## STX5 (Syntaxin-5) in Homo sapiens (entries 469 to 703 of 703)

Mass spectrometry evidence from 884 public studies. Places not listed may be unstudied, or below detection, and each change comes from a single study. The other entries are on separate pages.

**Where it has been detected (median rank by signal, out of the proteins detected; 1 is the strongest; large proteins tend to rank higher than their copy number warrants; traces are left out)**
* MRC-5 cells (Homo sapiens with Simian adenovirus Y25 with Severe acute respiratory syndrome coronavirus 2)	#3400 of 5900 (1 study)
* DKFZ-BT66 cells	#3300 of 5700 (1 study)
* HEL92.1.7 cells	#3400 of 5800 (1 study)
* DKFZ-BT40 cells	#3300 of 5600 (1 study)
* ML-2 cells	#3400 of 5800 (1 study)
* colon	#2900 of 4400 (3 studies, 2900 to 3500)
* KG-1 cells	#3500 of 6000 (1 study)
* transplanted colon organoids	#3700 of 6700 (1 study)
* oral squamous cell carcinoma	#3000 of 4600 (1 study)
* Hep3B2.1-7 cells	#3600 of 6600 (1 study)
* brain microvascular endothelial cells	#3300 of 5300 (3 studies, 3000 to 3800)
* U-937 cells	#3600 of 6400 (3 studies, 2200 to 3900)
* THP-1 cells	#3500 of 6000 (9 studies, middle half 3000 to 3800)
* kidney tubules	#3200 of 5000 (1 study)
* TEX cells	#3700 of 6800 (1 study)
* SK-N-BE(2) cells	#3700 of 6600 (2 studies, 3600 to 3800)
* melanoma	#3900 of 7300 (1 study)
* Merkel cell carcinoma xenograft tumor (Homo sapiens with Mus musculus)	#4700 of 11000 (1 study)
* Ewing sarcoma xenograft tumors (Homo sapiens with Mus musculus)	#3400 of 5600 (1 study)
* EBC-1 cells	#3900 of 7100 (1 study)
* soleus muscle	#3500 of 5800 (1 study)
* SCaBER cells	#3400 of 5400 (1 study)
* hippocampus	#3400 of 5300 (1 study)
* NIH:OVCAR-3 cells	#3300 of 4900 (1 study)
* Kasumi-1 cells	#3600 of 5900 (1 study)
* urothelial cells (Homo sapiens with BK polyomavirus)	#4100 of 7500 (1 study)
* K029A cells	#3800 of 6600 (1 study)
* urothelial cells	#4100 of 7500 (1 study)
* hippocampal graft (Homo sapiens with Mus musculus)	#4100 of 7600 (1 study)
* SK-N-BE(2) cells (Homo sapiens with Human alphaherpesvirus 3)	#3500 of 5600 (1 study)
* HEL cells	#3500 of 5500 (1 study)
* colorectal cancer organoids	#3800 of 6300 (2 studies, 3300 to 4200)
* MEL202 R625G-DEG cells	#4200 of 7900 (1 study)
* colon goblet cells	#3900 of 6800 (1 study)
* pelvis	#3500 of 5400 (1 study)
* U1 cells (Homo sapiens with Human immunodeficiency virus 1)	#3900 of 6400 (1 study)
* brain	#3600 of 5500 (2 studies, 2900 to 4300)
* medulloblastoma	#4300 of 7700 (2 studies, 3800 to 4700)
* Flp-In 293 cells	#4300 of 7700 (1 study)
* skin tumor	#3900 of 6500 (1 study)
* retinal pigment epithelium	#4100 of 7100 (1 study)
* renal proximal tubular epithelial cells	#4300 of 7500 (1 study)
* ME-1 cells	#3700 of 5800 (1 study)
* kidney cortex	#3900 of 6200 (1 study)
* AsPC-1 cells	#4000 of 6700 (1 study)
* WM239A cells	#4200 of 7200 (1 study)
* IGROV1 cells	#3600 of 5200 (1 study)
* HPAC cells	#3900 of 6100 (1 study)
* KBM-7 cells	#4300 of 7500 (1 study)
* MOLT-4 cells	#3900 of 6100 (1 study)
* HL-60 cells	#3800 of 5800 (2 studies)
* double-positive cells	#3800 of 5800 (1 study)
* cerebral cortex	#3900 of 6200 (2 studies, 3300 to 4600)
* right atrium	#3700 of 5300 (1 study)
* neurons	#3800 of 5800 (1 study)
* OCI-AML5 cells	#3900 of 5900 (1 study)
* renal proximal tubular epithelial cells (Homo sapiens with BK polyomavirus)	#4400 of 7500 (1 study)
* head and neck squamous cell carcinoma tumor	#4900 of 9200 (1 study)
* BE(2)-C cells	#4400 of 7400 (1 study)
* pluripotent stem cells	#3800 of 5600 (1 study)
* SIG-M5 cells	#3900 of 5800 (1 study)
* OE33 cells	#3800 of 5500 (1 study)
* interventricular septum	#3800 of 5400 (1 study)
* liver metastasis	#4300 of 7000 (1 study)
* HEK293 Flp-In cells	#4800 of 8400 (1 study)
* left ventricle	#4300 of 6700 (2 studies, 3600 to 5000)
* EOL-1 cells	#4000 of 5900 (1 study)
* PL-21 cells	#4000 of 5700 (1 study)
* MelJuSo cells	#4300 of 6700 (1 study)
* iPSC-derived midbrain progenitor cells	#4300 of 6700 (1 study)
* SKM-1 cells	#4100 of 6000 (1 study)
* thoracic aorta	#4400 of 6800 (1 study)
* colon organoids	#4800 of 7500 (1 study)
* metastatic pancreatic ductal adenocarcinoma tumor	#4800 of 7000 (1 study)

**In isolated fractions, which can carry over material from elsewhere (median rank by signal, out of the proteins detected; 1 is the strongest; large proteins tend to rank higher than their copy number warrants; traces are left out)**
* HEK293T cells, SEC61b-positive ER membrane vesicles	#260 of 1700 (1 study)
* HEK293T cells, REEP5-positive ER membrane vesicles	#420 of 3700 (1 study)
* PC-3 cells, membranes	#550 of 4600 (1 study)
* rhabdomyosarcoma cells, membranes	#590 of 4500 (1 study)
* lung adenocarcinoma cell lines, membranes	#440 of 2200 (1 study)
* PNT2 cells, membranes	#580 of 3000 (1 study)
* ARPE-19 cells, late endosomes	#560 of 2400 (1 study)
* pancreatic cancer cell lines, nucleus	#630 of 2800 (1 study)
* ARPE-19 cells, early endosomes	#680 of 2600 (1 study)
* neuroblastoma xenograft, plasma membrane	#880 of 4300 (1 study)
* IMR-90 cells, insoluble fraction	#1200 of 7300 (1 study)
* glioblastoma cells, mitochondria-associated membranes	#1200 of 7500 (1 study)
* MRC-5 cells, membranes	#770 of 2800 (1 study)
* fibroblasts, organelles	#1200 of 6700 (1 study)
* NGP cells, plasma membrane	#1100 of 5500 (1 study)
* 16HBE14o- cells, microvesicles	#910 of 3800 (1 study)
* A549 cells, early endosomes (Homo sapiens with Influenza A virus)	#1300 of 7400 (1 study)
* fibroblasts, organelles (Homo sapiens with Murine respirovirus)	#1200 of 6700 (1 study)
* IMR-5 cells, plasma membrane	#1100 of 4500 (1 study)
* retinal pigment epithelium, mitochondria-enriched fraction	#1100 of 4100 (1 study)
* HEK293T cells, extracellular vesicles	#1100 of 4200 (1 study)
* MDA-MB-231 cells, membranes	#1200 of 4300 (1 study)
* MDA-MB-231 cells, nucleus	#1300 of 4600 (1 study)
* HEK293T cells, microsomes	#1600 of 6400 (1 study)
* iPSC-derived cardiac fibroblast matrix, decellularized extracellular matrix	#1600 of 5700 (1 study)
* K562 cells, NP-40-soluble fraction	#1600 of 5400 (1 study)
* Huh7 cells, cytoplasm	#1700 of 5700 (1 study)
* A549 cells, late endosomes (Homo sapiens with Influenza A virus)	#2200 of 7200 (1 study)
* engineered vascular tissue, soluble extract	#2400 of 8100 (1 study)
* engineered vascular tissue, ECM-enriched extract (guanidine)	#2300 of 7800 (1 study)

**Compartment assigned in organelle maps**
* endoplasmic reticulum	MRC-5 cells, THP-1 cells, A549 cells
* Golgi apparatus, including endosome and lysosome	HCC827 cells, MCF7 cells, NCI-H322 cells
* golgi apparatus	liver, HEK293 cells, SGBS adipocytes

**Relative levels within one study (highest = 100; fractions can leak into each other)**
* thyroid cancer cells 100, upper aerodigestive tract cancer cell lines 85, pleura cancer cell lines 74, ovary cancer cell lines 65, down to haematopoietic and lymphoid cancer cell lines 32
* hCMEC/D3 cells crude membranes 100, hCMEC/D3 cells plasma membrane 93, HBMEC/ciB cells plasma membrane 30, HBMEC/ciB cells crude membranes 29
* foreskin fibroblasts 100, induced pluripotent stem cells 51, embryoid bodies 48
* SET-2 cells 100, KG-1a cells 85, MM1 cells 82, SD-1 cells 67, down to PLB-985 cells 25
* RPMI-7951 cells 100, A375 cells 58, G-361 cells 51, SK-MEL-3 cells 50, down to SK-MEL-1 cells 30
* TT cells 100, SU.86.86 cells 94, KYSE-270 cells 65, COR-L24 cells 48
* fractions of trophectoderm stem cells: nanovesicles 100, whole 41
* RPE1 cells 100, U2OS cells 85, HEK293T cells 83, HCT116 cells 57
* NCI-H1975 cells 100, K562 cells 86, A431 cells 82, LPS141 cells 81, down to SK-MEL-2 cells 40
* Panc 10.05 cells 100, SW1990 cells 96, PANC-1 cells 51, HPAC cells 47, down to MIA PaCa-2 cells 26
* GIN28 cells 100, astrocytes 95, GIN31 cells 55, GIN8 cells 48
* CaOV3 cells 100, KURAMOCHI cells 92, SK-OV-3 cells 90, OVSAHO cells 51, down to ES-2 cells 30
* fractions of HEK293T cells: REEP5-positive ER membrane vesicles 100, microsomes 22, whole 8
* fractions of HEK293T cells: SEC61b-positive ER membrane vesicles 100, microsomes 23, whole 8

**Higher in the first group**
* CR-1-31-B (10 nM, 36 h) vs DMSO — human A375 melanoma cells — 1.6-fold (n=4)
* covalent PIN1 inhibitor CL41 vs DMSO — cultured human cells — 1.4-fold (n=2)
* covalent PIN1 inhibitor CL71 vs DMSO — cultured human cells — 1.3-fold (n=2)
* FBL knockdown vs scrambled control, 48 h — cultured human cells — 1.3-fold (n=3)
* FBL knockdown vs scrambled control, 96 h — cultured human cells — 1.6-fold (n=3)
* embryoid body differentiation vs undifferentiated stem cells — embryoid bodies differentiated from human HS980 embryonic stem cells vs human HS980 embryonic stem cells — 1.5-fold (n=3)
* ionizing radiation-induced senescence vs proliferating cells — human hTERT RPE-1 retinal pigment epithelial cells — 1.9-fold (n=4)
* day 7 vs day 0 of differentiation — human imBMEP-A immortalized bone marrow erythroid progenitor cells — 5.3-fold (n=8)
* induced hepatocytes vs iPSCs, both control — induced hepatocytes differentiated from human iPSCs in culture vs human induced pluripotent stem cells — 2.2-fold (n=5)
* JC polyomavirus infection (day 21) vs mock infection — small extracellular vesicles from the supernatant of human iPSC-derived astrocytes — 1.7-fold (n=4)
* JC polyomavirus infection (day 28) vs mock infection — small extracellular vesicles from the supernatant of human iPSC-derived astrocytes — 2.4-fold (n=4)
* iPSC-derived endothelial cells (day 21) vs undifferentiated iPSCs — human iPSC-derived endothelial cells vs human induced pluripotent stem cells — 1.8-fold (n=3)
* day 5 vs day 0 of doxycycline-induced NGN3 differentiation — human NGN3-inducible iPSC-derived neurons (NGN3m line) differentiated in culture — 2-fold (n=3)
* day 4 of differentiation vs day 0 iPSCs — human Ff-I01 iPSCs differentiated into hepatocyte-like cells in 2D culture — 2-fold (n=2)
* day 7 of differentiation vs day 0 iPSCs — human Ff-I01 iPSCs differentiated into hepatocyte-like cells in 2D culture — 2.2-fold (n=3)
* day 9 of differentiation vs day 0 iPSCs — human Ff-I01 iPSCs differentiated into hepatocyte-like cells in 2D culture — 1.8-fold (n=3)
* day 11 of differentiation vs day 0 iPSCs — human Ff-I01 iPSCs differentiated into hepatocyte-like cells in 2D culture — 2.5-fold (n=3); this study has 3 more such comparisons
* CTL019 CAR-T cells (3 days) vs no CAR-T cells, non-targeting control — human JeKo-1 mantle cell lymphoma cells with CRISPR activation — 1.7-fold (n=3)
* ATP6V1E1 knockdown vs non-targeting control — lysosomes isolated by Lyso-IP from human K562 CRISPRi cells (total lysosomal extract) — 2-fold (n=3)
* NASH vs healthy liver — liver biopsies from adults — quantified only in NASH (n=4)
* day 15 of differentiation vs day 0, wild type — human LUHMES cells differentiated towards neurons in culture — quantified only in WT day 15 (n=3)
* TGF-β1 (10 days) vs untreated — human MCF10A cells — 1.7-fold (n=2)
* STARD7 shRNA knockdown vs control shRNA — human MCF7 breast cancer cells — 1.5-fold (n=3)
* long-term estrogen-deprived (LTED) vs parental, both serum-starved and unstimulated — human MCF7 breast cancer cells — 1.6-fold (n=3)
* long-term estrogen-deprived (LTED) cells in their own estrogen-free medium vs parental cells in normal medium — human MCF7 breast cancer cells — 1.5-fold (n=3)
* CAF-induced MDSC vs immature dendritic cells — monocyte-derived myeloid cells from healthy human blood donors — 1.6-fold (n=3)
* 5 uM brequinar (7 days) vs DMSO — human PaTu-8902 pancreatic cancer cells — 1.4-fold (n=3)
* day 3 vs day 0 of neuronal induction, 2D culture — human ReNcell neural stem cells differentiated into neurons — 1.4-fold (n=2)
* day 8 vs day 0 of neuronal induction, 2D culture — human ReNcell neural stem cells differentiated into neurons — 1.3-fold (n=2)
* 10 µM TBBPA vs DMSO (8 days) — in vitro differentiated human SGBS adipocytes — 1.6-fold (n=4)
* retinoic acid in 10% FBS for 6 days vs undifferentiated — human SH-SY5Y neuroblastoma cells — 2.6-fold (n=3)
* retinoic acid then retinoic acid plus TPA in 10% FBS for 6 days vs undifferentiated — human SH-SY5Y neuroblastoma cells — 2.2-fold (n=3)
* retinoic acid in 3% FBS for 6 days vs undifferentiated — human SH-SY5Y neuroblastoma cells — 3.2-fold (n=3)
* acidic pH 6.4 vs pH 7.4, both in hypoxia — human SW1222 colorectal cancer cells — 1.6-fold (n=3)
* oxaliplatin vs untreated, both with OGT knockdown — human SW620 colorectal cancer cells — 4.6-fold (n=3)
* SW620 vs SW480 cells — human SW620 colorectal adenocarcinoma cells vs human SW480 colorectal adenocarcinoma cells — 1.4-fold (n=3)
* DON plus prostratin vs untreated — human U937 promonocytic cells — 1.3-fold (n=3)
* 1 nM R1881 for 28 h vs DMSO — human VCaP prostate cancer cells after 2 days in hormone-deprived medium — 2-fold (n=3)

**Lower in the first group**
* EBV infection (4 days) vs uninfected — primary B cells isolated from human peripheral blood and cultured — 1.6-fold (n=3)
* EBV infection (7 days) vs uninfected — primary B cells isolated from human peripheral blood and cultured — 1.5-fold (n=3)
* cortical organoids (BrainPhys medium) vs undifferentiated iPSCs — 10-week cortical organoids differentiated from human induced pluripotent stem cells vs human induced pluripotent stem cells (UCLiOO017-A-1 line) — 1.7-fold (n=3)
* neoplastic parenchyma vs histologically healthy acinar parenchyma — microdissected parenchymal regions of pancreas from pancreatic ductal adenocarcinoma patients — 3-fold (n=9)
* indisulam (24 h) vs DMSO — human HCT116 cells — 1.7-fold (n=6)
* MERS-CoV infection (24 h) vs mock — human Huh7 hepatoma cells — 1.3-fold (n=3)
* acinar cell carcinoma vs normal — formalin-fixed paraffin-embedded pancreas tissue from people — 2.2-fold (n=9)
* pancreatoblastoma vs normal — formalin-fixed paraffin-embedded pancreas tissue from people — 2.7-fold (n=9)
* pancreatic ductal adenocarcinoma vs normal — formalin-fixed paraffin-embedded pancreas tissue from people — 2-fold (n=9)
* signet ring carcinoma cells vs non-cancerous epithelial cells — laser-microdissected cells from formalin-fixed prostate tissue of a patient with signet ring cell carcinoma — 1.8-fold (n=3)
* JNJ-64619178 plus indisulam (96 h) vs DMSO — human PSN1 pancreatic cancer cells — 2-fold (n=8)
* 7 days after wounding vs 1 day after wounding — full-thickness skin biopsies from leg wounds of healthy older adults — 1.3-fold (n=14)
* periprosthetic joint infection vs non-infectious arthroplasty failure — sonicate fluid from arthroplasty components removed at revision surgery from people — 1.6-fold (n=24)
* H2O2 (60 min) vs untreated — chromatin fraction of human U2OS cells — 1.7-fold (n=4)

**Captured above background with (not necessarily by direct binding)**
* CAR-BirA BioID vs control construct — streptavidin pull-downs from human 16HBE bronchial epithelial cells — quantified only in CAR-BirA (n=4)
* FLAG-AK2 pull-down vs empty vector pull-down, both SDA crosslinked in cells — anti-FLAG pull-downs from human 293 cells transfected with FLAG-AK2 vs anti-FLAG pull-downs from human 293 cells transfected with empty vector — 2.1-fold (n=3)
* mycBirA*-Rab11a vs mycBirA* alone — streptavidin pull-downs from human A2780 ovarian cancer cells expressing mycBirA* — quantified only in Rab11a (n=4)
* mycBirA*-Rab25 vs mycBirA* alone — streptavidin pull-downs from human A2780 ovarian cancer cells expressing mycBirA* — quantified only in Rab25 (n=4)
* FLAG-PLIN5 pull-down vs FLAG-β-Gal pull-down — anti-FLAG pull-downs from human AC16 cardiomyocytes — quantified only in PLIN5 wt IP (n=3)
* FLAG-PLIN5(Δ461-463) pull-down vs FLAG-β-Gal pull-down — anti-FLAG pull-downs from human AC16 cardiomyocytes — quantified only in PLIN5 Δ461-463 IP (n=3)
* TurboID-KCNK3 pull-down vs YFP or empty-vector control — streptavidin pull-downs of biotinylated proteins from human cells expressing TurboID constructs — 11-fold (n=4)
* APEX-KCNK3 pull-down vs YFP or empty-vector control — streptavidin pull-downs of biotinylated proteins from human cells expressing APEX constructs — quantified only in APEX-KCNK3 (n=3)
* biotin labeling vs no biotin, both after bafilomycin A1 pretreatment — streptavidin pull-downs from human cells expressing miniTurbo-OPTN-GFP — 7.8-fold (n=4)
* TXNDC15-GFP pull-down vs control IP — GFP pull-downs from human cultured epithelial cells — 8.7-fold (n=2)
* mEGFP-STXBP5 VAMP-like domain pull-down vs mEGFP alone — GFP-nanobody pull-downs from human endothelial cells expressing mEGFP-tagged proteins — 38-fold (n=3)
* x-alk-TA probe with UV vs without UV — neutravidin pull-downs of clicked probe-labeled proteins from human epithelial cancer cells — quantified only in x-alk-TA UV (n=4)
* CD47 pull-down vs control vector — anti-HA pull-downs from human glioblastoma cells — 3.5-fold (n=3)
* Kir2.1 Δ314-315 mutant BioID vs transmembrane control BioID — BirA*-FLAG bait BioID streptavidin pull-downs from human Flp-In T-REx 293 cells — 4.4-fold (n=3)
* HA-miniTurboID-DPP9 S730A pull-down vs cells without bait, both with thapsigargin — streptavidin pull-downs of biotinylated proteins from human HEK293 DPP9 knockout Flp-In T-REx cells — quantified only in mTB-DPP9 S730A bait (n=2)
* TurboID-TMEM192 vs cytosolic TurboID-NES, both after starvation and replenishment — streptavidin pull-downs of biotinylated proteins from human Flp-In T-REx 293 cells expressing TurboID fusions — 15-fold (n=3)
* COA1-FLAG pull-down vs parental cells without FLAG, Triton X-100 solubilisation — anti-FLAG pull-downs from human HEK293T cells — 2.6-fold (n=3)
* APEX2-SEC12 vs APEX2 alone, in TECPR2 mutant cells — human 293T cells expressing APEX2 alone or APEX2-tagged ER exit site components — quantified only in MUT SEC12 (n=4)
* TMEM192-3xHA vs TMEM192-2xFLAG IP, in parental cells — lysosome immunoprecipitations from human 293T cells expressing tagged TMEM192 — 3.9-fold (n=4)
* ZDHHC7(L57G) vs wild-type ZDHHC7, both labelled with 20-Bz probe — probe-labelled, click-enriched proteins from human HEK293T cells overexpressing ZDHHC7 — 4.4-fold (n=4)
* FAM134B BiCAP pull-down vs control vector pull-down — anti-GFP BiCAP pull-downs from human HEK293T cells co-expressing V1 and V2 constructs — 5.7-fold (n=3)
* FAM134B BiCAP pull-down vs control vector pull-down, both with Torin 1 — anti-GFP BiCAP pull-downs from human HEK293T cells co-expressing V1 and V2 constructs — 5.1-fold (n=3)
* PLD3-FLAG pull-down vs untagged PLD3 control — anti-FLAG pull-downs from human HEK293T cells co-expressing PLD3 and FICD — 13-fold (n=3)
* EPHA2-BirA*-FLAG BioID vs YFP-BirA*-FLAG control — streptavidin pull-downs from human HEK293 T-REx cells expressing BirA*-FLAG fusions, induced with tetracycline and treated with biotin — 6-fold (n=3)
* IRE1α-TurboID vs V5-TurboID control, both with DMSO — streptavidin pull-downs of biotinylated proteins from human HMC-1.2 mast cell leukemia cells expressing IRE1α-TurboID vs streptavidin pull-downs of biotinylated proteins from human HMC-1.2 mast cell leukemia cells expressing V5-TurboID — quantified only in IRE1a DMSO (n=3)
* IRE1α-TurboID vs V5-TurboID control, both with tunicamycin — streptavidin pull-downs of biotinylated proteins from human HMC-1.2 mast cell leukemia cells expressing IRE1α-TurboID vs streptavidin pull-downs of biotinylated proteins from human HMC-1.2 mast cell leukemia cells expressing V5-TurboID — 6.3-fold (n=3)
* IRE1β-TurboID vs V5-TurboID control, both with DMSO — streptavidin pull-downs of biotinylated proteins from human HMC-1.2 mast cell leukemia cells expressing IRE1β-TurboID vs streptavidin pull-downs of biotinylated proteins from human HMC-1.2 mast cell leukemia cells expressing V5-TurboID — quantified only in IRE1b DMSO (n=3)
* IRE1β-TurboID vs V5-TurboID control, both with tunicamycin — streptavidin pull-downs of biotinylated proteins from human HMC-1.2 mast cell leukemia cells expressing IRE1β-TurboID vs streptavidin pull-downs of biotinylated proteins from human HMC-1.2 mast cell leukemia cells expressing V5-TurboID — 3.6-fold (n=3)
* mEGFP-SEC22B pull-down vs mEGFP alone pull-down — GFP-Trap pull-downs from lentivirally transduced human HUVECs — 8.5-fold (n=3)
* APH1A-miniTurbo pull-down vs GFP-miniTurbo, both DMSO — streptavidin pull-downs of miniTurbo proximity labelling in human KBM7 cells — 3.8-fold (n=3)
* NDP52 IP vs control IP, both irradiated — human Group 3 medulloblastoma cells — 2.8-fold (n=3)
* MCAM-BirA*-HA pull-down vs Lyn11-BirA*-HA pull-down — BioID streptavidin pull-downs from human melanoma cells — 7.6-fold (n=3)
* IFNAR1-TurboID vs Lyn11-GFP-TurboID, no IFN-α2 — streptavidin pull-downs of biotinylated proteins from human MRC-5/hTERT lung fibroblasts expressing TurboID fusions — quantified only in IFNAR1 0 min (n=2)
* IFNAR1-TurboID vs Lyn11-GFP-TurboID, both with IFN-α2 for 20 min — streptavidin pull-downs of biotinylated proteins from human MRC-5/hTERT lung fibroblasts expressing TurboID fusions — quantified only in IFNAR1 20 min (n=3)
* IFNAR1-TurboID vs Lyn11-GFP-TurboID, both with IFN-α2 for 60 min — streptavidin pull-downs of biotinylated proteins from human MRC-5/hTERT lung fibroblasts expressing TurboID fusions — quantified only in IFNAR1 60 min (n=3)
* 673A-Ald probe pull-down vs DMSO no-probe control — streptavidin pull-downs from human cells with doxycycline-induced NRAS Q61R expression after 14 days of senescence induction — quantified only in 673A-Ald probe (n=4)
* HILPDA-TurboID pull-down vs NES-TurboID pull-down — streptavidin pull-downs from human RCC4 clear cell renal carcinoma cells expressing TurboID fusions — quantified only in HILPDA bait (n=2)
* NS2A BioID vs negative control — BioID proximity-labelled proteins from human T-REx HEK293 cells — 7.6-fold (n=3)
* NS4A BioID vs negative control — BioID proximity-labelled proteins from human T-REx HEK293 cells — 21-fold (n=4)
* NS4B BioID vs negative control — BioID proximity-labelled proteins from human T-REx HEK293 cells — 8.2-fold (n=4)
* Rab3b-APEX2 pull-down vs NES-APEX2 pull-down — streptavidin pull-downs of biotinylated proteins from human umbilical vein endothelial cells (HUVEC) — 3.1-fold (n=3)

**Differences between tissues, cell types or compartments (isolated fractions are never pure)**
* late vs early endosomes, infected without amphotericin B — Homo sapiens A549 cells — 2.1-fold lower (n=3)
* membrane/organelle fraction vs cytosol, resting cells — Homo sapiens CD4+ T cells — 2.5-fold higher (n=3)
* isolated cerebral vessels vs bulk cortical tissue — cortical brain tissue of healthy adult humans — 2.6-fold higher (n=4)
* fibroblasts vs iPSCs — Homo sapiens — 2-fold higher (n=3)
* foreskin fibroblasts vs H9 embryonic stem cells — Homo sapiens — 1.5-fold higher (n=3)
* foreskin fibroblasts vs HS980 embryonic stem cells — Homo sapiens — 1.5-fold higher (n=3)
* nuclear vs cytoplasmic fraction, mock-infected — Homo sapiens foreskin fibroblasts — 1.5-fold higher (n=3)
* HBMEC/ciB vs hCMEC/D3 plasma membrane — Homo sapiens plasma membrane — 3.1-fold lower (n=3)
* nuclear fraction vs cytoplasmic fraction — Homo sapiens HEK293F cells — 3.2-fold higher (n=4)
* microsomes vs cell lysate — human HEK293T cells expressing cleavable epitope-tagged REEP5 — 2.6-fold higher (n=3)
* microsomes vs cell lysate — human HEK293T cells expressing cleavable epitope-tagged SEC61b — 2.4-fold higher (n=3)
* KURAMOCHI vs OVSAHO cells — Homo sapiens — 1.8-fold higher (n=6)
* KURAMOCHI vs NIHOVCAR3 cells — Homo sapiens — 2.4-fold higher (n=6)
* liver sinusoidal endothelial cells vs hepatocytes — Homo sapiens — 2.5-fold lower (n=3)
* islets vs exocrine tissue, non-pregnant — Homo sapiens — 1.6-fold lower (n=6)
* SCC-25 cells vs HSC-6 cells — Homo sapiens — 1.9-fold higher (n=3)
* skull vs pelvis — Homo sapiens — 1.5-fold higher (n=15)

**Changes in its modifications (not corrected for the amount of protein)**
* S240 phosphorylation (Q13190): 10% serum (10 min) vs untreated — human cardiac myocytes (HCM) in culture — 4.5-fold lower (n=4)
* S250 phosphorylation (Q13190): 10% serum (10 min) vs untreated — human HaCaT cells — 37-fold higher (n=4)
* T12 phosphorylation (Q13190): CRP-XL (10 µg/ml, 5 min) vs resting — washed blood platelets from healthy adult volunteers — 2.4-fold higher (n=5)
* Y265 phosphotyrosine (Q13190): pirtobrutinib vs DMSO in wild-type BTK cells — human TMD8 lymphoma cells expressing BTK — 2.2-fold higher (n=2)